Title: Caenorhabditis elegans gpd-4 (Glyceraldehyde-3-phosphate dehydrogenase 4) [P17331]

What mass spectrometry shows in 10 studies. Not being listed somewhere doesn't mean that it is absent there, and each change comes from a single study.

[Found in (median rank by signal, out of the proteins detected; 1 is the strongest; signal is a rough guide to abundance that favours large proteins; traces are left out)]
whole organism: no. 96 of 3800 (3 studies, 88 to 970)
whole body: no. 530 of 3500 (4 studies, 53 to 960)
larva: no. 540 of 3300 (1 study)
embryo: no. 470 of 1900 (1 study)
dauer larva: no. 1100 of 3100 (1 study)

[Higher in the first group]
L3 larvae (exiting dauer) vs dauer larvae, in whole daf-2(e1370) mutant Caenorhabditis elegans larvae: 4.7-fold (n=3)

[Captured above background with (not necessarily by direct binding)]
LIN-40::MYC pull-down vs untagged N2 control, in anti-MYC immunoprecipitates from embryo extracts of Caenorhabditis elegans: 6.5-fold (n=4)